Centromere protein U (Cenpu) in Rattus norvegicus

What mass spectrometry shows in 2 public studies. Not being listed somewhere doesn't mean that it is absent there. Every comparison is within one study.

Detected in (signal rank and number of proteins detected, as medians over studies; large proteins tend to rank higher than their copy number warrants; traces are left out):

  spermatids	rank 2800 of 4200 (1 study)
  spermatocytes	rank 3000 of 4300 (1 study)
  INS-1E cells	rank 5100 of 10000 (1 study)

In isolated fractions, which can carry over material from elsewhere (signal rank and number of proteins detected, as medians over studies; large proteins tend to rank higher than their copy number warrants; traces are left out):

  INS-1E cells, nucleus	rank 1300 of 9300 (1 study)

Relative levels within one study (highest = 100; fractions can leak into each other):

  fractions of INS-1E cells: nucleus 100, membranes 16, whole 10

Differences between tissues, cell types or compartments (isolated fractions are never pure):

  nucleus vs total lysate — Rattus norvegicus INS-1E cells — 9.7-fold higher (n=3)